Npc2g – Niemann-Pick type C-2g, isoform A, Drosophila melanogaster [Q9VA42]

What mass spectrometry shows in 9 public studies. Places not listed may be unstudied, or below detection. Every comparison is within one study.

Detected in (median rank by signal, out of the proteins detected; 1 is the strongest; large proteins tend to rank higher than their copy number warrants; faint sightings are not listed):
- prepupa | no. 550 of 6900 (1 study)
- whole body | no. 920 of 4900 (2 studies, 590 to 1200)
- head | no. 1100 of 5300 (3 studies, 1100 to 1300)
- testis | no. 1300 of 5700 (1 study)
- larva | no. 1800 of 5100 (2 studies, 610 to 2900)

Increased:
- salm knockdown vs wild type — indirect flight muscles of adult Drosophila melanogaster — 4.2x (n=2)

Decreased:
- POLγ exonuclease-deficient mtDNA mutator vs tamas wild-type control — fat body of third instar Drosophila melanogaster larvae — 2x (n=4)
- POLγ exonuclease-deficient mtDNA mutator vs tamas wild-type control — whole third instar Drosophila melanogaster larvae — 1.8x (n=4)

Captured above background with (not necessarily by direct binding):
- Golgi Mgat2-TurboID vs lacZ control without TurboID — biotinylated proteins pulled down from larval hemolymph of Drosophila melanogaster expressing a biotin ligase in the fat body — quantified only in Golgi Mgat2-TurboID (n=3)
- Golgi Mgat2-TurboID vs cytosolic V5-TurboID — biotinylated proteins pulled down from larval hemolymph of Drosophila melanogaster expressing a biotin ligase in the fat body — 74x (n=3)
- ER BirA*G3-ER vs lacZ control without TurboID — biotinylated proteins pulled down from larval hemolymph of Drosophila melanogaster expressing a biotin ligase in the fat body — quantified only in ER BirA*G3 (n=3)

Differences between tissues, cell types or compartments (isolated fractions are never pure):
- jump muscle vs flight muscle — Drosophila melanogaster — 2.8x higher (n=2)